Oryza sativa UDP-glucose 6-dehydrogenase 4 (UGD4)

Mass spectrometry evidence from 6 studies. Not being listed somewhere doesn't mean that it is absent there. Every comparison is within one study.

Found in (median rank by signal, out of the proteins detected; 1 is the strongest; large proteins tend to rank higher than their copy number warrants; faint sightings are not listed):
• anther — #450 of 2000 (1 study)
• leaf — #900 of 7500 (3 studies, 410 to 1200)
• shoot — #1700 of 4300 (1 study)
• shoot (Oryza sativa with Rhizoctonia solani) — #1700 of 4300 (1 study)
• seedling — #2000 of 4200 (1 study)